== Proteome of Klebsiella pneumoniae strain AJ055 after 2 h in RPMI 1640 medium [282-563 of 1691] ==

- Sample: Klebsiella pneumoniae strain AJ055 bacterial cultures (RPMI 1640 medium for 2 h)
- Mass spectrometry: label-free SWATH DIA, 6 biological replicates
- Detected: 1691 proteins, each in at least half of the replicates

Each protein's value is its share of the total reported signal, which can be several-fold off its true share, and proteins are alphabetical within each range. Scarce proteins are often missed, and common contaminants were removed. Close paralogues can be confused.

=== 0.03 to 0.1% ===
{"Symbol": "accB", "Accession": "B5XNE3", "Protein name": "acetyl-CoA carboxylase biotin carboxyl carrier protein"}
{"Symbol": "accD", "Accession": "B5XNS1", "Protein name": "acetyl-CoA carboxylase, carboxyltransferase subunit beta"}
{"Symbol": "aceA", "Accession": "B5XYC8", "Protein name": "isocitrate lyase"}
{"Symbol": "acrB", "Accession": "B5Y0P6", "Protein name": "multidrug efflux RND transporter permease subunit"}
{"Symbol": "adhC", "Accession": "B5XWR4", "Protein name": "S-(hydroxymethyl)glutathione dehydrogenase/class III alcohol dehydrogenase"}
{"Symbol": "ahpF", "Accession": "B5XZT6", "Protein name": "alkyl hydroperoxide reductase subunit F"}
{"Symbol": "argG", "Accession": "B5XSX1", "Protein name": "Argininosuccinate synthase"}
{"Symbol": "artI", "Accession": "B5XYM1", "Protein name": "arginine ABC transporter substrate-binding protein"}
{"Symbol": "asd", "Accession": "B5XTQ6", "Protein name": "aspartate-semialdehyde dehydrogenase"}
{"Symbol": "atpC", "Accession": "B5XZM5", "Protein name": "ATP synthase epsilon chain"}
{"Symbol": "bamA", "Accession": "B5Y1J4", "Protein name": "Outer membrane protein assembly factor BamA"}
{"Symbol": "bamB", "Accession": "B5XNL8", "Protein name": "outer membrane protein assembly factor BamB"}
{"Symbol": "bamC", "Accession": "B5XVM8", "Protein name": "outer membrane protein assembly factor BamC"}
{"Symbol": "bcsB", "Accession": "B5XN26", "Protein name": "cellulose biosynthesis cyclic di-GMP-binding regulatory protein BcsB"}
{"Symbol": "bglX", "Accession": "B5XP80", "Protein name": "beta-glucosidase BglX"}
{"Symbol": "blc_1", "Accession": "B5Y2J9", "Protein name": "outer membrane lipoprotein Blc"}
{"Symbol": "carA", "Accession": "B5Y208", "Protein name": "carbamoyl-phosphate synthase small subunit"}
{"Symbol": "cds1", "Accession": "B5Y0T2", "Protein name": "PLP-dependent cysteine synthase family protein"}
{"Symbol": "clpA", "Accession": "B5XYB1", "Protein name": "ATP-dependent Clp protease ATP-binding subunit ClpA"}
{"Symbol": "clpP", "Accession": "B5Y0U2", "Protein name": "ATP-dependent Clp endopeptidase proteolytic subunit ClpP"}
{"Symbol": "clpX", "Accession": "B5Y0U1", "Protein name": "ATP-dependent Clp protease ATP-binding subunit ClpX"}
{"Symbol": "cybC", "Accession": "B5Y2W6", "Protein name": "cytochrome b562"}
{"Symbol": "cyoA", "Accession": "B5Y0U8", "Protein name": "cytochrome o ubiquinol oxidase subunit II"}
{"Symbol": "cysQ", "Accession": "B5Y2Z5", "Protein name": "3'(2'),5'-bisphosphate nucleotidase CysQ"}
{"Symbol": "dacA", "Accession": "B5XZS2", "Protein name": "serine-type D-Ala-D-Ala carboxypeptidase"}
{"Symbol": "dadA", "Accession": "B5XQ81", "Protein name": "D-amino acid dehydrogenase"}
{"Symbol": "dapA", "Accession": "B5XNR4", "Protein name": "4-hydroxy-tetrahydrodipicolinate synthase"}
{"Symbol": "dapD", "Accession": "B5Y1K5", "Protein name": "2,3,4,5-tetrahydropyridine-2,6-dicarboxylate N-succinyltransferase"}
{"Symbol": "dcp", "Accession": "B5XR67", "Protein name": "peptidyl-dipeptidase Dcp"}
{"Symbol": "dcyD", "Accession": "B5XPW3", "Protein name": "D-cysteine desulfhydrase"}
{"Symbol": "def", "Accession": "B5XNC4", "Protein name": "Peptide deformylase"}
{"Symbol": "degQ", "Accession": "B5XSR8", "Protein name": "serine endoprotease DegQ"}
{"Symbol": "dld", "Accession": "B5XP79", "Protein name": "D-lactate dehydrogenase"}
{"Symbol": "dnaN", "Accession": "B5XT52", "Protein name": "DNA polymerase III subunit beta"}
{"Symbol": "efp", "Accession": "B5Y354", "Protein name": "Elongation factor P"}
{"Symbol": "engA", "Accession": "B5XNL9", "Protein name": "ribosome biogenesis GTPase Der"}
{"Symbol": "engD", "Accession": "B5XW42", "Protein name": "redox-regulated ATPase YchF"}
{"Symbol": "etk", "Accession": "B5XT36", "Protein name": "polysaccharide biosynthesis tyrosine autokinase"}
{"Symbol": "fabA", "Accession": "B5XY51", "Protein name": "3-hydroxydecanoyl-[acyl-carrier-protein] dehydratase"}
{"Symbol": "fabD", "Accession": "B5XXH8", "Protein name": "ACP S-malonyltransferase"}
{"Symbol": "fabF", "Accession": "B5XXH5", "Protein name": "beta-ketoacyl-ACP synthase II"}
{"Symbol": "fadB", "Accession": "B5XYH0", "Protein name": "Fatty acid oxidation complex subunit alpha"}
{"Symbol": "fadJ", "Accession": "B5XVW2", "Protein name": "Fatty acid oxidation complex subunit alpha"}
{"Symbol": "fbp", "Accession": "B5Y2X3", "Protein name": "Fructose-1,6-bisphosphatase class 1"}
{"Symbol": "ffh", "Accession": "B5XVK2", "Protein name": "signal recognition particle protein"}
{"Symbol": "frdB", "Accession": "B5Y347", "Protein name": "succinate dehydrogenase/fumarate reductase iron-sulfur subunit"}
{"Symbol": "frr", "Accession": "B5Y1J9", "Protein name": "Ribosome-recycling factor"}
{"Symbol": "frsA", "Accession": "B5Y1D9", "Protein name": "Esterase FrsA"}
{"Symbol": "fur", "Accession": "B5XZF9", "Protein name": "ferric iron uptake transcriptional regulator"}
{"Symbol": "galE", "Accession": "B5XZA8", "Protein name": "UDP-glucose 4-epimerase GalE"}
{"Symbol": "gapC", "Accession": "B5XRG0", "Protein name": "type I glyceraldehyde-3-phosphate dehydrogenase"}
{"Symbol": "gcd", "Accession": "B5Y1Q5", "Protein name": "glucose/quinate/shikimate family membrane-bound PQQ-dependent dehydrogenase"}
{"Symbol": "gcvH", "Accession": "B5XUD4", "Protein name": "Glycine cleavage system H protein"}
{"Symbol": "gcvP", "Accession": "B5XUD5", "Protein name": "Glycine dehydrogenase (decarboxylating)"}
{"Symbol": "gcvT", "Accession": "B5XUD3", "Protein name": "glycine cleavage system aminomethyltransferase GcvT"}
{"Symbol": "gfcE", "Accession": "B5XT35", "Protein name": "polysaccharide export protein"}
{"Symbol": "ggt", "Accession": "B5XTP7", "Protein name": "gamma-glutamyltransferase"}
{"Symbol": "ghrB", "Accession": "B5XMZ4", "Protein name": "Glyoxylate/hydroxypyruvate reductase B"}
{"Symbol": "glaH", "Accession": "B5Y1D2", "Protein name": "Glutarate 2-hydroxylase"}
{"Symbol": "glgA", "Accession": "B5XTR0", "Protein name": "Glycogen synthase"}
{"Symbol": "glgB", "Accession": "B5XTQ7", "Protein name": "1,4-alpha-glucan branching enzyme"}
{"Symbol": "glk", "Accession": "B5XVU8", "Protein name": "Glucokinase"}
{"Symbol": "glmM", "Accession": "B5XSW5", "Protein name": "Phosphoglucosamine mutase"}
{"Symbol": "glmS", "Accession": "B5XZM8", "Protein name": "glutamine--fructose-6-phosphate transaminase (isomerizing)"}
{"Symbol": "glmU", "Accession": "B5XZM7", "Protein name": "Bifunctional protein GlmU"}
{"Symbol": "glnH", "Accession": "B5XYT3", "Protein name": "glutamine ABC transporter substrate-binding protein GlnH"}
{"Symbol": "glnS", "Accession": "B5XZG7", "Protein name": "Glutamine--tRNA ligase"}
{"Symbol": "gltB", "Accession": "B5XSS7", "Protein name": "glutamate synthase large subunit"}
{"Symbol": "gltX", "Accession": "B5XVT8", "Protein name": "Glutamate--tRNA ligase"}
{"Symbol": "grpE", "Accession": "B5XVJ9", "Protein name": "Protein GrpE"}
{"Symbol": "grxC", "Accession": "B5XTJ0", "Protein name": "glutaredoxin 3"}
{"Symbol": "gshB", "Accession": "B5XUA3", "Protein name": "glutathione synthase"}
{"Symbol": "gst", "Accession": "B5XWP2", "Protein name": "glutathione transferase GstA"}
{"Symbol": "gyrA", "Accession": "B5XNZ4", "Protein name": "DNA topoisomerase (ATP-hydrolyzing) subunit A"}
{"Symbol": "gyrB", "Accession": "B5XT54", "Protein name": "DNA topoisomerase (ATP-hydrolyzing) subunit B"}
{"Symbol": "hemL", "Accession": "B5Y1L5", "Protein name": "Glutamate-1-semialdehyde 2,1-aminomutase"}
{"Symbol": "hemY", "Accession": "B5XYL4", "Protein name": "protoheme IX biogenesis protein HemY"}
{"Symbol": "hinT", "Accession": "B5XXG8", "Protein name": "purine nucleoside phosphoramidase"}
{"Symbol": "hisJ", "Accession": "B5XNT0", "Protein name": "histidine ABC transporter substrate-binding protein HisJ"}
{"Symbol": "hisS", "Accession": "B5XNL6", "Protein name": "Histidine--tRNA ligase"}
{"Symbol": "hldE", "Accession": "B5XU40", "Protein name": "Bifunctional protein HldE"}
{"Symbol": "hutH", "Accession": "B5XZ79", "Protein name": "Histidine ammonia-lyase"}
{"Symbol": "hutU", "Accession": "B5XZ80", "Protein name": "Urocanate hydratase"}
{"Symbol": "ihfB", "Accession": "B5XY84", "Protein name": "Integration host factor subunit beta"}
{"Symbol": "ileS", "Accession": "B5Y235", "Protein name": "Isoleucine--tRNA ligase"}
{"Symbol": "ilvD", "Accession": "B5XZ01", "Protein name": "Dihydroxy-acid dehydratase"}
{"Symbol": "infC", "Accession": "B5XQC7", "Protein name": "translation initiation factor IF-3"}
{"Symbol": "ispG", "Accession": "B5XNL5", "Protein name": "4-hydroxy-3-methylbut-2-en-1-yl diphosphate synthase (flavodoxin)"}
{"Symbol": "KPK_0334", "Accession": "B5XTS5", "Protein name": "DUF1471 domain-containing protein"}
{"Symbol": "KPK_0489", "Accession": "B5XSR9", "Protein name": "DUF1043 family protein"}
{"Symbol": "KPK_0565", "Accession": "B5XSZ3", "Protein name": "divisome-associated lipoprotein YraP"}
{"Symbol": "KPK_0581", "Accession": "B5XTV7", "Protein name": "glutathione S-transferase family protein"}
{"Symbol": "KPK_0679", "Accession": "B5XU54", "Protein name": "antibiotic biosynthesis monooxygenase"}
{"Symbol": "KPK_0741", "Accession": "B5XUB5", "Protein name": "metalloprotease"}
{"Symbol": "KPK_1105", "Accession": "B5XVC0", "Protein name": "BON domain-containing protein"}
{"Symbol": "KPK_1269", "Accession": "B5XNK9", "Protein name": "alpha-2-macroglobulin family protein"}
{"Symbol": "KPK_1318", "Accession": "B5XNQ8", "Protein name": "arsenate reductase (glutaredoxin)"}
{"Symbol": "KPK_1463", "Accession": "B5XNU6", "Protein name": "UPF0304 protein KPK_1463"}
{"Symbol": "KPK_1600", "Accession": "B5XP81", "Protein name": "ABC transporter substrate-binding protein"}
{"Symbol": "KPK_1748", "Accession": "B5XPK3", "Protein name": "oxidoreductase"}
{"Symbol": "KPK_2132", "Accession": "B5XQC1", "Protein name": "fructosamine kinase family protein"}
{"Symbol": "KPK_2402", "Accession": "B5XWR9", "Protein name": "VOC family protein"}
{"Symbol": "KPK_2411", "Accession": "B5XWS8", "Protein name": "DUF3313 domain-containing protein"}
{"Symbol": "KPK_2525", "Accession": "B5XX42", "Protein name": "YdeI family stress tolerance OB fold protein"}
{"Symbol": "KPK_2612", "Accession": "B5XXC9", "Protein name": "Putative lipoprotein"}
{"Symbol": "KPK_2865", "Accession": "B5XR68", "Protein name": "bifunctional NADP-dependent 3-hydroxy acid dehydrogenase/3-hydroxypropionate dehydrogenase YdfG"}
{"Symbol": "KPK_2933", "Accession": "B5XRD5", "Protein name": "DUF1471 domain-containing protein"}
{"Symbol": "KPK_2945", "Accession": "B5XRE7", "Protein name": "DUF945 domain-containing protein"}
{"Symbol": "KPK_2951", "Accession": "B5XRF3", "Protein name": "putative selenium delivery protein YdfZ"}
{"Symbol": "KPK_3071", "Accession": "B5XRS3", "Protein name": "DJ-1/PfpI family protein"}
{"Symbol": "KPK_3235", "Accession": "B5XS61", "Protein name": "NAD(P)H-quinone oxidoreductase"}
{"Symbol": "KPK_3239", "Accession": "B5XS65", "Protein name": "NAD(P)H nitroreductase"}
{"Symbol": "KPK_3248", "Accession": "B5XS73", "Protein name": "D-hexose-6-phosphate mutarotase"}
{"Symbol": "KPK_3399", "Accession": "B5XSM2", "Protein name": "helix-turn-helix domain-containing protein"}
{"Symbol": "KPK_3531", "Accession": "B5XXP1", "Protein name": "YccJ protein"}
{"Symbol": "KPK_3613", "Accession": "B5XY77", "Protein name": "envelope biogenesis factor ElyC"}
{"Symbol": "KPK_3782", "Accession": "B5XZ84", "Protein name": "putative acyl-CoA thioester hydrolase"}
{"Symbol": "KPK_3812", "Accession": "B5XZB4", "Protein name": "Homeobox protein"}
{"Symbol": "KPK_3956", "Accession": "B5XZW9", "Protein name": "3-oxoacyl-ACP reductase FabG"}
{"Symbol": "KPK_4063", "Accession": "B5Y076", "Protein name": "Uncharacterized protein"}
{"Symbol": "KPK_4079", "Accession": "B5Y092", "Protein name": "sugar ABC transporter substrate-binding protein"}
{"Symbol": "KPK_4213", "Accession": "B5Y0M2", "Protein name": "SPFH/Band 7/PHB domain protein"}
{"Symbol": "KPK_4313", "Accession": "B5Y0X2", "Protein name": "aldo/keto reductase"}
{"Symbol": "KPK_4767", "Accession": "B5Y267", "Protein name": "murein transglycosylase"}
{"Symbol": "KPK_4832", "Accession": "B5Y2C7", "Protein name": "2-hydroxyhepta-2,4-diene-1,7-dioate isomerase, partial"}
{"Symbol": "KPK_4982", "Accession": "B5Y2R7", "Protein name": "NAD(P)-dependent alcohol dehydrogenase"}
{"Symbol": "KPK_4999", "Accession": "B5Y2T4", "Protein name": "DUF853 domain-containing protein"}
{"Symbol": "KPK_5064", "Accession": "B5Y2Z8", "Protein name": "SDR family oxidoreductase"}
{"Symbol": "KPK_5086", "Accession": "B5Y321", "Protein name": "isovaleryl-CoA dehydrogenase"}
{"Symbol": "KPK_5376", "Accession": "B5XYL3", "Protein name": "uroporphyrinogen-III C-methyltransferase"}
{"Symbol": "KPK_5416", "Accession": "B5XZ07", "Protein name": "DUF413 domain-containing protein"}
{"Symbol": "ldhA", "Accession": "B5XRM5", "Protein name": "2-hydroxyacid dehydrogenase"}
{"Symbol": "leuC", "Accession": "B5Y1W4", "Protein name": "3-isopropylmalate dehydratase large subunit"}
{"Symbol": "ligA", "Accession": "B5XVT4", "Protein name": "DNA ligase"}
{"Symbol": "lpoB", "Accession": "B5XXG6", "Protein name": "penicillin-binding protein activator LpoB"}
{"Symbol": "lpp", "Accession": "B5XQH5", "Protein name": "major outer membrane lipoprotein"}
{"Symbol": "lrp", "Accession": "B5XYA3", "Protein name": "leucine-responsive transcriptional regulator Lrp"}
{"Symbol": "lsrG", "Accession": "B5XTY6", "Protein name": "(4S)-4-hydroxy-5-phosphonooxypentane-2,3-dione isomerase"}
{"Symbol": "maeA", "Accession": "B5XX25", "Protein name": "NAD-dependent malic enzyme"}
{"Symbol": "malE", "Accession": "B5XXZ7", "Protein name": "maltose/maltodextrin ABC transporter substrate-binding protein MalE"}
{"Symbol": "manA", "Accession": "B5XRE6", "Protein name": "mannose-6-phosphate isomerase"}
{"Symbol": "manZ", "Accession": "B5XQ54", "Protein name": "PTS mannose transporter subunit IID"}
{"Symbol": "maoC", "Accession": "B5XRK3", "Protein name": "phenylacetic acid degradation bifunctional protein PaaZ"}
{"Symbol": "mdoG", "Accession": "B5XXK6", "Protein name": "Glucans biosynthesis protein G"}
{"Symbol": "metG", "Accession": "B5XP89", "Protein name": "Methionine--tRNA ligase"}
{"Symbol": "metK", "Accession": "B5XUA8", "Protein name": "S-adenosylmethionine synthase"}
{"Symbol": "metQ", "Accession": "B5Y1H4", "Protein name": "MetQ/NlpA family lipoprotein"}
{"Symbol": "minE", "Accession": "B5XQ69", "Protein name": "Cell division topological specificity factor"}
{"Symbol": "mog", "Accession": "B5Y247", "Protein name": "molybdopterin adenylyltransferase"}
{"Symbol": "mppA", "Accession": "B5XRV5", "Protein name": "peptide ABC transporter substrate-binding protein"}
{"Symbol": "mrcB", "Accession": "B5Y1L9", "Protein name": "bifunctional glycosyl transferase/transpeptidase"}
{"Symbol": "mreB", "Accession": "B5XNE9", "Protein name": "rod shape-determining protein"}
{"Symbol": "mtlA", "Accession": "B5XMV7", "Protein name": "PTS mannitol transporter subunit IICBA"}
{"Symbol": "mtlD", "Accession": "B5XMV6", "Protein name": "Mannitol-1-phosphate 5-dehydrogenase"}
{"Symbol": "mtnN", "Accession": "B5Y1L0", "Protein name": "5'-methylthioadenosine/S-adenosylhomocysteine nucleosidase"}
{"Symbol": "nadE", "Accession": "B5XS40", "Protein name": "ammonia-dependent NAD(+) synthetase"}
{"Symbol": "nagE", "Accession": "B5XZG8", "Protein name": "PTS N-acetyl glucosamine transporter subunit IIABC"}
{"Symbol": "narJ", "Accession": "B5XW78", "Protein name": "nitrate reductase molybdenum cofactor assembly chaperone"}
{"Symbol": "nuoB", "Accession": "B5XNV5", "Protein name": "NADH-quinone oxidoreductase subunit B"}
{"Symbol": "nuoF", "Accession": "B5XNV8", "Protein name": "NADH-quinone oxidoreductase subunit NuoF"}
{"Symbol": "nusG", "Accession": "B5XYG0", "Protein name": "transcription termination/antitermination protein NusG"}
{"Symbol": "obg", "Accession": "B5XSV8", "Protein name": "GTPase Obg"}
{"Symbol": "ompR", "Accession": "B5XTT2", "Protein name": "two-component system response regulator OmpR"}
{"Symbol": "ompX", "Accession": "B5XYT0", "Protein name": "outer membrane protein OmpX"}
{"Symbol": "paaH", "Accession": "B5XRJ5", "Protein name": "3-hydroxyacyl-CoA dehydrogenase PaaC"}
{"Symbol": "paaJ", "Accession": "B5XRJ3", "Protein name": "3-oxoadipyl-CoA thiolase"}
{"Symbol": "paaK", "Accession": "B5XRJ2", "Protein name": "phenylacetate--CoA ligase"}
{"Symbol": "padC", "Accession": "B5XTK6", "Protein name": "phenolic acid decarboxylase"}
{"Symbol": "parM", "Accession": "B5Y390", "Protein name": "recombinase"}
{"Symbol": "pepB", "Accession": "B5XNK4", "Protein name": "Peptidase B"}
{"Symbol": "pepN", "Accession": "B5XY65", "Protein name": "aminopeptidase N"}
{"Symbol": "pepQ", "Accession": "B5XYG9", "Protein name": "Xaa-Pro dipeptidase"}
{"Symbol": "pepT", "Accession": "B5XSP2", "Protein name": "Peptidase T"}
{"Symbol": "pheS", "Accession": "B5XQD0", "Protein name": "Phenylalanine--tRNA ligase alpha subunit"}
{"Symbol": "phoP", "Accession": "B5XSN8", "Protein name": "two-component system response regulator PhoP"}
{"Symbol": "pmbA", "Accession": "B5Y2W7", "Protein name": "metalloprotease PmbA"}
{"Symbol": "polA", "Accession": "B5XZJ4", "Protein name": "DNA polymerase I"}
{"Symbol": "ppc", "Accession": "B5XZ20", "Protein name": "Phosphoenolpyruvate carboxylase"}
{"Symbol": "ppx", "Accession": "B5XNP3", "Protein name": "exopolyphosphatase"}
{"Symbol": "prlC", "Accession": "B5XN46", "Protein name": "oligopeptidase A"}
{"Symbol": "proA", "Accession": "B5Y169", "Protein name": "Gamma-glutamyl phosphate reductase"}
{"Symbol": "proQ", "Accession": "B5XQ39", "Protein name": "RNA chaperone ProQ"}
{"Symbol": "proS", "Accession": "B5Y1H7", "Protein name": "Proline--tRNA ligase"}
{"Symbol": "pstS", "Accession": "B5XZM9", "Protein name": "phosphate ABC transporter substrate-binding protein PstS"}
{"Symbol": "ptsG", "Accession": "B5XXG9", "Protein name": "PTS glucose transporter subunit IIBC"}
{"Symbol": "purB", "Accession": "B5XSN5", "Protein name": "adenylosuccinate lyase"}
{"Symbol": "purC", "Accession": "B5XVM9", "Protein name": "Phosphoribosylaminoimidazole-succinocarboxamide synthase"}
{"Symbol": "purF", "Accession": "B5XNS5", "Protein name": "amidophosphoribosyltransferase"}
{"Symbol": "purH", "Accession": "B5XYD2", "Protein name": "Bifunctional purine biosynthesis protein PurH"}
{"Symbol": "pyrD", "Accession": "B5XY59", "Protein name": "Dihydroorotate dehydrogenase (quinone)"}
{"Symbol": "pyrH", "Accession": "B5Y1K0", "Protein name": "UMP kinase"}
{"Symbol": "qor", "Accession": "B5XXY1", "Protein name": "quinone oxidoreductase"}
{"Symbol": "rbsB", "Accession": "B5XZK5", "Protein name": "ribose ABC transporter substrate-binding protein RbsB"}
{"Symbol": "recA", "Accession": "B5XVB6", "Protein name": "Protein RecA"}
{"Symbol": "rfbB", "Accession": "B5XYY2", "Protein name": "dTDP-glucose 4,6-dehydratase"}
{"Symbol": "rhlB", "Accession": "B5XYY9", "Protein name": "ATP-dependent RNA helicase RhlB"}
{"Symbol": "rodZ", "Accession": "B5XNL4", "Protein name": "Cytoskeleton protein RodZ"}
{"Symbol": "rpe", "Accession": "B5XN54", "Protein name": "ribulose-phosphate 3-epimerase"}
{"Symbol": "rpiA", "Accession": "B5XUC4", "Protein name": "Ribose-5-phosphate isomerase A"}
{"Symbol": "rplT", "Accession": "B5XQC9", "Protein name": "Large ribosomal subunit protein bL20"}
{"Symbol": "rpmA", "Accession": "B5XSV6", "Protein name": "Large ribosomal subunit protein bL27"}
{"Symbol": "rpmF", "Accession": "B5XXI1", "Protein name": "Large ribosomal subunit protein bL32"}
{"Symbol": "rpmG", "Accession": "B5XTG7", "Protein name": "Large ribosomal subunit protein bL33"}
{"Symbol": "rpoD", "Accession": "B5XU19", "Protein name": "RNA polymerase sigma factor RpoD"}
{"Symbol": "rpoZ", "Accession": "B5XTE8", "Protein name": "DNA-directed RNA polymerase subunit omega"}
{"Symbol": "rpsM", "Accession": "B5XNB4", "Protein name": "Small ribosomal subunit protein uS13"}
{"Symbol": "rpsN", "Accession": "B5XNA6", "Protein name": "Small ribosomal subunit protein uS14"}
{"Symbol": "rraA", "Accession": "B5XZ39", "Protein name": "Regulator of ribonuclease activity A"}
{"Symbol": "secA", "Accession": "B5Y1T9", "Protein name": "Protein translocase subunit SecA"}
{"Symbol": "secD", "Accession": "B5Y0Y4", "Protein name": "protein translocase subunit SecD"}
{"Symbol": "selD", "Accession": "B5XS63", "Protein name": "selenide, water dikinase SelD"}
{"Symbol": "serA", "Accession": "B5XUC6", "Protein name": "phosphoglycerate dehydrogenase"}
{"Symbol": "serC", "Accession": "B5XY88", "Protein name": "Phosphoserine aminotransferase"}
{"Symbol": "slyA", "Accession": "B5XWN4", "Protein name": "Transcriptional regulator SlyA"}
{"Symbol": "slyD", "Accession": "B5XN78", "Protein name": "peptidylprolyl isomerase"}
{"Symbol": "sodC", "Accession": "B5XWN0", "Protein name": "superoxide dismutase"}
{"Symbol": "speA", "Accession": "B5XUB1", "Protein name": "Biosynthetic arginine decarboxylase"}
{"Symbol": "srmB", "Accession": "B5XNG0", "Protein name": "ATP-dependent RNA helicase SrmB"}
{"Symbol": "ssb", "Accession": "B5XXX3", "Protein name": "single-stranded DNA-binding protein SSB1"}
{"Symbol": "sseA", "Accession": "B5XNK8", "Protein name": "3-mercaptopyruvate sulfurtransferase"}
{"Symbol": "sspA", "Accession": "B5XSS3", "Protein name": "stringent starvation protein A"}
{"Symbol": "sthA", "Accession": "B5XZ14", "Protein name": "Soluble pyridine nucleotide transhydrogenase"}
{"Symbol": "sufC", "Accession": "B5XQH0", "Protein name": "Fe-S cluster assembly ATPase SufC"}
{"Symbol": "surA", "Accession": "B5Y1Z2", "Protein name": "peptidylprolyl isomerase SurA"}
{"Symbol": "thrA", "Accession": "B5Y255", "Protein name": "bifunctional aspartate kinase/homoserine dehydrogenase I"}
{"Symbol": "tolC", "Accession": "B5XU48", "Protein name": "outer membrane channel protein TolC"}
{"Symbol": "trpS", "Accession": "B5XN56", "Protein name": "tryptophan--tRNA ligase"}
{"Symbol": "trxB", "Accession": "B5XYA5", "Protein name": "thioredoxin-disulfide reductase"}
{"Symbol": "ttg2D", "Accession": "B5XSU9", "Protein name": "phospholipid-binding protein MlaC"}
{"Symbol": "tuf_2", "Accession": "B5XYG2", "Protein name": "elongation factor Tu"}
{"Symbol": "typA", "Accession": "B5XZI7", "Protein name": "ribosome-dependent GTPase TypA"}
{"Symbol": "tyrS", "Accession": "B5XWP0", "Protein name": "Tyrosine--tRNA ligase"}
{"Symbol": "ugd", "Accession": "B5XT50", "Protein name": "UDP-glucose 6-dehydrogenase"}
{"Symbol": "uspE", "Accession": "B5XRC9", "Protein name": "universal stress protein UspE"}
{"Symbol": "uspG", "Accession": "B5XZT5", "Protein name": "universal stress protein UspG"}
{"Symbol": "uvrA", "Accession": "B5XXX4", "Protein name": "excinuclease ABC subunit UvrA"}
{"Symbol": "xth", "Accession": "B5XS49", "Protein name": "exodeoxyribonuclease III"}
{"Symbol": "ydcW", "Accession": "B5XWU5", "Protein name": "aminobutyraldehyde dehydrogenase"}

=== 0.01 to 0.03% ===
{"Gene": "acpP", "Accession": "B5XXH6", "Protein name": "Acyl carrier protein"}
{"Gene": "astB", "Accession": "B5XS45", "Protein name": "N-succinylarginine dihydrolase"}
{"Gene": "betB", "Accession": "B5Y007", "Protein name": "Betaine aldehyde dehydrogenase"}
{"Gene": "cmk", "Accession": "B5XY86", "Protein name": "Cytidylate kinase"}
{"Gene": "cpsB_2", "Accession": "B5XPD3", "Protein name": "mannose-1-phosphate guanylyltransferase/mannose-6-phosphate isomerase"}
{"Gene": "cpxR", "Accession": "B5XZ43", "Protein name": "envelope stress response regulator transcription factor CpxR"}
{"Gene": "dnaJ", "Accession": "B5Y241", "Protein name": "Chaperone protein DnaJ"}
{"Gene": "fabH", "Accession": "B5XXH9", "Protein name": "ketoacyl-ACP synthase III"}
{"Gene": "fabZ", "Accession": "B5Y1J1", "Protein name": "3-hydroxyacyl-[acyl-carrier-protein] dehydratase FabZ"}
{"Gene": "fadA", "Accession": "B5XYH1", "Protein name": "acetyl-CoA C-acyltransferase FadA"}
{"Gene": "fadD", "Accession": "B5XQ67", "Protein name": "long-chain-fatty-acid--CoA ligase FadD"}
{"Gene": "fadI", "Accession": "B5XVW1", "Protein name": "3-ketoacyl-CoA thiolase"}
{"Gene": "fdoG", "Accession": "B5XZH6", "Protein name": "formate dehydrogenase-N subunit alpha"}
{"Gene": "fmt", "Accession": "B5XNC3", "Protein name": "Methionyl-tRNA formyltransferase"}
{"Gene": "fruR", "Accession": "B5Y1V7", "Protein name": "catabolite repressor/activator"}
{"Gene": "ftsY", "Accession": "B5XTM4", "Protein name": "signal recognition particle-docking protein FtsY"}
{"Gene": "glnB", "Accession": "B5XNI4", "Protein name": "nitrogen regulatory protein P-II"}
{"Gene": "gmhA", "Accession": "B5Y1F4", "Protein name": "Phosphoheptose isomerase"}
{"Gene": "hfq", "Accession": "B5Y332", "Protein name": "RNA-binding protein Hfq"}
{"Gene": "ilvE", "Accession": "B5XZ02", "Protein name": "branched-chain amino acid transaminase"}
{"Gene": "KPK_0772", "Accession": "B5XUE6", "Protein name": "tRNA-modifying protein YgfZ"}
{"Gene": "KPK_1217", "Accession": "B5XNF7", "Protein name": "tRNA/rRNA methyltransferase"}
{"Gene": "KPK_1363", "Accession": "B5XVR6", "Protein name": "Dyp-type peroxidase"}
{"Gene": "KPK_1863", "Accession": "B5XPW2", "Protein name": "cystine ABC transporter substrate-binding protein"}
{"Gene": "KPK_1906", "Accession": "B5XQ02", "Protein name": "Probable transcriptional regulatory protein KPK_1906"}
{"Gene": "KPK_3470", "Accession": "B5XXI2", "Protein name": "23S rRNA accumulation protein YceD"}
{"Gene": "KPK_4356", "Accession": "B5Y114", "Protein name": "DUF2076 domain-containing protein"}
{"Gene": "lepA", "Accession": "B5XNG8", "Protein name": "Elongation factor 4"}
{"Gene": "lhgD", "Accession": "B5Y1D3", "Protein name": "L-2-hydroxyglutarate oxidase"}
{"Gene": "lpoA", "Accession": "B5XSZ6", "Protein name": "penicillin-binding protein activator"}
{"Gene": "nlpD", "Accession": "B5XV39", "Protein name": "murein hydrolase activator NlpD"}
{"Gene": "ompC", "Accession": "B5XNZ9", "Protein name": "porin OmpC"}
{"Gene": "paaF", "Accession": "B5XRJ7", "Protein name": "2,3-dehydroadipyl-CoA hydratase"}
{"Gene": "ppk", "Accession": "B5XNP4", "Protein name": "polyphosphate kinase 1"}
{"Gene": "proC", "Accession": "B5Y116", "Protein name": "pyrroline-5-carboxylate reductase"}
{"Gene": "purD", "Accession": "B5XYD3", "Protein name": "phosphoribosylamine--glycine ligase"}
{"Gene": "purM", "Accession": "B5XNQ0", "Protein name": "Phosphoribosylformylglycinamidine cyclo-ligase"}
{"Gene": "ribE", "Accession": "B5XWL4", "Protein name": "riboflavin synthase"}
{"Gene": "tmaR", "Accession": "B5XPI0", "Protein name": "Pole-localizer protein TmaR"}
{"Gene": "topA", "Accession": "B5XS18", "Protein name": "type I DNA topoisomerase"}
{"Gene": "yajC", "Accession": "B5Y0Y5", "Protein name": "preprotein translocase subunit YajC"}
{"Gene": "ybiS", "Accession": "B5XYS1", "Protein name": "L,D-transpeptidase"}
{"Gene": "yihX", "Accession": "B5XZI6", "Protein name": "glucose-1-phosphatase"}
{"Gene": "zapB", "Accession": "B5XTD6", "Protein name": "Cell division protein ZapB"}